CAR 18:2

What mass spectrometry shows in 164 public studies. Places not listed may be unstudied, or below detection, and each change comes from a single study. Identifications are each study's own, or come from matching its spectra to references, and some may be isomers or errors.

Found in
* blood plasma (Homo sapiens) | 24 studies
* blood serum (Homo sapiens) | 14 studies
* liver (Mus musculus) | 14 studies
* blood plasma (Mus musculus) | 12 studies
* blood serum (Mus musculus) | 9 studies
* blood plasma (Rattus norvegicus) | 6 studies
* heart (Mus musculus) | 5 studies
* feces (Mus musculus) | 5 studies
* feces (Homo sapiens) | 4 studies
* brain (Mus musculus) | 4 studies
* skeletal muscle (Mus musculus) | 4 studies
* cecal contents (Mus musculus) | 4 studies
* liver (Rattus norvegicus) | 4 studies
* left ventricle (Homo sapiens) | 3 studies
* kidney (Mus musculus) | 3 studies
* bone marrow (Mus musculus) | 3 studies
* hypothalamus (Mus musculus) | 3 studies
* cerebral cortex (Mus musculus) | 3 studies
* lung (Mus musculus) | 3 studies
* bone marrow-derived macrophages (Mus musculus) | 3 studies
* blood serum (Rattus norvegicus) | 3 studies
* head (Drosophila melanogaster) | 2 studies
* urine (Homo sapiens) | 2 studies
* blood (Homo sapiens) | 2 studies
* ear skin (Mus musculus) | 2 studies
* small intestine (Mus musculus) | 2 studies
* soleus muscle (Mus musculus) | 2 studies
* small intestine contents (Mus musculus) | 2 studies
* basal ganglia (Mus musculus) | 2 studies
* cerebellum (Mus musculus) | 2 studies
* hippocampus (Mus musculus) | 2 studies
* medulla (Mus musculus) | 2 studies
* midbrain (Mus musculus) | 2 studies
* olfactory bulb (Mus musculus) | 2 studies
* pons (Mus musculus) | 2 studies
* thalamus (Mus musculus) | 2 studies
* hippocampus (Rattus norvegicus) | 2 studies
* feces (microbial community with Homo sapiens) | 2 studies
* blood serum (Bos taurus) | 1 study
* embryo (Caenorhabditis elegans) | 1 study
* duodenum (Canis lupus familiaris) | 1 study
* ileum (Canis lupus familiaris) | 1 study
* larva (Danio rerio) | 1 study
* skeletal muscle (Danio rerio) | 1 study
* glioma neurospheres (Homo sapiens) | 1 study
* GSC 8-11 cells (Homo sapiens) | 1 study
* skeletal muscle (Homo sapiens) | 1 study
* muscle (Homo sapiens) | 1 study
* K562 cells (Homo sapiens) | 1 study
* blood serum (Homo sapiens with Plasmodium falciparum) | 1 study
* fibroblasts (Homo sapiens) | 1 study
* subcutaneous adipose tissue (Homo sapiens) | 1 study
* visceral adipose tissue (Homo sapiens) | 1 study
* cerebrospinal fluid (Homo sapiens) | 1 study
* jejunum lumen (Homo sapiens) | 1 study
* liver (Homo sapiens) | 1 study
* melanoma xenograft tumor (Homo sapiens with Mus musculus) | 1 study
* induced pluripotent stem cells (Homo sapiens) | 1 study
* pluripotent stem cells (Homo sapiens) | 1 study
* definitive endoderm (Homo sapiens) | 1 study
* anterior foregut endoderm (Homo sapiens) | 1 study
* lung progenitor cells (Homo sapiens) | 1 study
* bone (Homo sapiens) | 1 study
* intestinal lumen (Homo sapiens) | 1 study
* stool (Homo sapiens) | 1 study
* superior frontal grey matter (Homo sapiens) | 1 study
* superior frontal white matter (Homo sapiens) | 1 study
* superior parietal grey matter (Homo sapiens) | 1 study
* superior parietal white matter (Homo sapiens) | 1 study
* thyroid (Homo sapiens) | 1 study
* BT-474 cells (Homo sapiens) | 1 study
* MIA PaCa-2 cells (Homo sapiens) | 1 study
* iPSC-derived microglia (Homo sapiens) | 1 study
* clear cell renal cell carcinoma (Homo sapiens) | 1 study
* kidney (Homo sapiens) | 1 study
* MDS-L cells (Homo sapiens) | 1 study
* adrenal gland (Mus musculus) | 1 study
* brown adipose tissue (Mus musculus) | 1 study
* eye (Mus musculus) | 1 study
* testis (Mus musculus) | 1 study
* white adipose tissue (Mus musculus) | 1 study
* CD8 T cells (Mus musculus) | 1 study
* proximal small intestine (Mus musculus) | 1 study
* distal small intestine (Mus musculus) | 1 study
* gastric antrum (Mus musculus) | 1 study
* gastric corpus (Mus musculus) | 1 study
* quadriceps muscle (Mus musculus) | 1 study
* nucleus accumbens (Mus musculus) | 1 study
* epididymal adipose tissue (Mus musculus) | 1 study
* soft tissue sarcoma (Mus musculus) | 1 study
* colon (Mus musculus) | 1 study
* skeletal muscle (tibialis anterior) (Mus musculus) | 1 study
* skeletal muscle (upper arm) (Mus musculus) | 1 study
* retina (Mus musculus) | 1 study
* intestinal epithelial cells (Mus musculus) | 1 study
* lung airways (Mus musculus) | 1 study
* cecal contents (Mus musculus with Eggerthella lenta) | 1 study
* large intestine contents (Mus musculus) | 1 study
* large intestine contents (Mus musculus with Eggerthella lenta) | 1 study
* small intestine contents (Mus musculus with Eggerthella lenta) | 1 study
* blood serum (Mus musculus with Toxoplasma gondii) | 1 study
* lung (Mus musculus with Mycobacterium tuberculosis) | 1 study
* adipose tissue (Mus musculus) | 1 study
* inguinal adipose tissue (Mus musculus) | 1 study
* perigonadal adipose tissue (Mus musculus) | 1 study
* feces (Mus musculus with Limosilactobacillus reuteri) | 1 study
* liver tumor (Mus musculus) | 1 study
* extensor digitorum longus muscle (Mus musculus) | 1 study
* portal vein plasma (Mus musculus) | 1 study
* blood serum (Oncorhynchus mykiss) | 1 study
* intestine (Rattus norvegicus) | 1 study
* cortex (Rattus norvegicus) | 1 study
* hypothalamus (Rattus norvegicus) | 1 study
* gastrocnemius muscle (Rattus norvegicus) | 1 study
* skeletal muscle (vastus lateralis) (Rattus norvegicus) | 1 study
* heart (Rattus norvegicus) | 1 study
* kidney (Rattus norvegicus) | 1 study
* adrenal gland (Rattus norvegicus) | 1 study
* colon (Rattus norvegicus) | 1 study
* spleen (Rattus norvegicus) | 1 study
* ovary (Rattus norvegicus) | 1 study
* lung (Rattus norvegicus) | 1 study
* small intestine (Rattus norvegicus) | 1 study
* brown adipose tissue (Rattus norvegicus) | 1 study
* white adipose tissue (Rattus norvegicus) | 1 study
* vena cava (Rattus norvegicus) | 1 study
* small intestine lumen (microbial community with Homo sapiens) | 1 study

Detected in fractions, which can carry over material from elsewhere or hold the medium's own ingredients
* skeletal muscle, mitochondria (Homo sapiens) | 1 study
* BT-474 cells, culture medium (Homo sapiens) | 1 study
* heart interstitial fluid, interstitial fluid (Mus musculus) | 1 study
* kidney interstitial fluid, interstitial fluid (Mus musculus) | 1 study
* liver interstitial fluid, interstitial fluid (Mus musculus) | 1 study
* lung interstitial fluid, interstitial fluid (Mus musculus) | 1 study
* heart, mitochondria (Mus musculus) | 1 study
* skeletal muscle, mitochondria (Mus musculus) | 1 study
* kidney cortex, mitochondria (Rattus norvegicus) | 1 study

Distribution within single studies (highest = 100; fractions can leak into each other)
* Mus musculus: basal ganglia 100, cerebral cortex 89, medulla 85, thalamus 76, down to hypothalamus 42
* Mus musculus: heart 100, kidney 14, liver 4, lung 4
* Mus musculus: heart interstitial fluid interstitial fluid 100, kidney interstitial fluid interstitial fluid 9, lung interstitial fluid interstitial fluid 7, liver interstitial fluid interstitial fluid 7

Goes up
* blood plasma of rats | resistant starch diet vs control starch diet | 1.6-fold (n=7)
* blood plasma of women with breast cancer vs blood plasma of women | stage 4 breast cancer vs healthy controls | 1.9-fold (n=23)
* plasma of young adult volunteers | immediately after 90-minute run vs before run | 1.6-fold (n=19)
* plasma of mice bearing A375 human melanoma xenografts | long-chain triglyceride ketogenic diet vs control diet | 1.8-fold (n=11)
* plasma of mice bearing A375 human melanoma xenografts | LCT-MCT ketogenic diet vs control diet | 1.8-fold (n=10)
* plasma of mice bearing WM3000 human melanoma xenografts | long-chain triglyceride ketogenic diet vs control diet | 1.9-fold (n=12)
* plasma of mice bearing WM3000 human melanoma xenografts | LCT-MCT ketogenic diet vs control diet | 1.9-fold (n=12); this study has 3 more such comparisons
* blood plasma of rats fed a high-fat diet vs blood plasma of rats fed a low-fat control diet | high-fat diet vs low-fat control diet, after meal | 2.2-fold (n=10)
* blood plasma of adult male FVB/NJ mice | streptozotocin-induced diabetes (16 weeks) vs non-diabetic vehicle | 2.8-fold (n=6)
* plasma of healthy adult volunteers | naproxen vs placebo, 7 days, 4 h after last dose | 3.4-fold (n=16)
* plasma of male and female mice | high-fat diet vs control diet, in wild-type mice | 1.5-fold (n=10)
* serum of male student race-walking athletes | immediately after race walk vs before race walk | 1.6-fold (n=19)
* bone marrow-derived macrophages from mice, cultured with L929-conditioned medium | LPS priming and ATP stimulation vs untreated | 4.7-fold (n=4)
* bone marrow-derived macrophages from mice | LPS plus IFNγ vs untreated | 2.5-fold (n=4)
* CD8 T cells purified from mice 7 days after bone marrow transplantation | graft-versus-host disease vs control | 3.3-fold (n=3)
* cecal contents of C57BL/6J mice | high-fat diet (placebo water) vs chow diet | 3.7-fold (n=3)
* cecal contents of C57BL/6J mice | metronidazole vs placebo, both on high-fat diet | 3.8-fold (n=4)
* cecal contents of C57BL/6J mice | vancomycin vs placebo, both on high-fat diet | 2.4-fold (n=4)
* cecal content of cefoperazone-treated adult C57BL/6 mice | 30 h after C. difficile challenge vs before challenge | 3.5-fold (n=7)
* ear skin of mice at 10 weeks of age | Spade vs wild type at 10 weeks | 2.6-fold (n=3)
* eye of 8-10 week old male C57BL/6J mice | Fads2 knockout vs wild type | 2-fold (n=3)
* human stool samples | Crohn's disease vs non-IBD controls | 5.2-fold (n=56)
* feces of infants and young children | age 2 months vs birth | 38-fold (n=40)
* feces of infants and young children | age 6 months vs birth | 27-fold (n=40)
* glioma tumor neurospheres grown in culture | IDH1 knockdown vs no knockdown | 2.7-fold (n=5)
* intestine of rats after sham surgery | glycerol trioleate gavage vs water gavage, both after sham surgery | 2.3-fold (n=8)
* human K562 cells | 1000 nM methotrexate (24 h) vs vehicle | 1.8-fold (n=10)
* human adjacent normal kidney tissue from patients with clear cell renal cell carcinoma | warm ischaemia (10-60 min) after resection vs intraoperative in vivo sampling | 4.7-fold (n=5)
* liver of 8-10 week old male C57BL/6J mice | Fads2 knockout vs wild type | 4.5-fold (n=3)
* liver of pregnant mice at gestational day 17 | LPS (5 h) vs vehicle | 2-fold (n=7)
* liver of male obese-prone CD Sprague Dawley rats fed a high-fat/high-sucrose diet | GalNAc-siChREBP vs GalNAc-siCtrl | 3.3-fold (n=4)
* WM3311 human melanoma xenograft tumors in mice | LCT-MCT ketogenic diet vs control diet | 1.7-fold (n=9)
* soleus muscle of mice | treated diabetic vs untreated diabetic | 5.6-fold (n=5)
* testis of 8-10 week old male C57BL/6J mice | Fads2 knockout vs wild type | 3.1-fold (n=3)
* human urine | focal segmental glomerulosclerosis vs healthy | 2.5-fold (n=9)
* human urine | minimal change disease vs healthy | 6.1-fold (n=10)

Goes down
* blood plasma of adult humans | convalescent COVID-19 with rapidly faded antibodies vs healthy | 2.2-fold (n=30)
* blood plasma of adult male F344 rats vs blood plasma of adult female F344 rats | male vs female, sedentary controls | 1.7-fold (n=5)
* blood plasma of rats fed a low-fat control diet | after meal vs before meal, control low-fat diet | 3.2-fold (n=10)
* blood plasma of rats fed a high-fat diet | after meal vs before meal, high-fat diet | 2.1-fold (n=10)
* serum of adult people | Crohn disease vs non-IBD controls | 1.5-fold (n=20)
* serum of children | Plasmodium falciparum malaria vs before infection | 2.1-fold (n=99)
* serum of 6-week-old female CB-17 SCID mice | high-fat diet vs normal diet | 1.7-fold (n=5)
* bone marrow-derived macrophages from mice | killed Citrobacter rodentium (4 h) vs untreated | 1.5-fold (n=4)
* bone marrow-derived macrophages from mice | killed Pseudomonas aeruginosa (4 h) vs untreated | 1.6-fold (n=4)
* human BT-474 breast cancer cells | 5 uM TVB-2640 vs untreated | 1.8-fold (n=3)
* human BT-474 breast cancer cells | 5 uM TVB-3166 vs untreated | 2.5-fold (n=3)
* cecal content of cefoperazone-treated adult C57BL/6 mice | 12 h after C. difficile challenge vs before challenge | 3.1-fold (n=7)
* cecal contents of male 129S6 mice fed a high-fat diet vs cecal contents of male C57BL/6J mice fed a high-fat diet | 129S6 vs C57BL/6J | 5-fold (n=6)
* feces of adult male C57BL/6 mice | specific pathogen free microbiota vs germ-free | 16-fold (n=6)
* intestinal epithelial cells from the proximal small intestine of adult Dars2 fl/fl mice | Dars2 knockout vs control, both Dars2 fl/fl mice given tamoxifen | 1.7-fold (n=8)
* skeletal muscle biopsies from obese adults | high vs low adipose fatty acid release rate | 2-fold (n=8)

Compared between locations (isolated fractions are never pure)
* brain regions of 92-week-old wild-type C57BL/6N mice | cerebellum vs cerebral cortex | 1.7-fold lower (n=16)
* Mus musculus | kidney vs heart | 9.8-fold lower (n=8)
* Mus musculus interstitial fluid | kidney vs heart interstitial fluid | 12-fold lower (n=8)
* Mus musculus | liver vs heart | 26-fold lower (n=8)
* Mus musculus interstitial fluid | liver vs heart interstitial fluid | 19-fold lower (n=8)
* Mus musculus | lung vs heart | 22-fold lower (n=7)
* Mus musculus interstitial fluid | lung vs heart interstitial fluid | 8.9-fold lower (n=8)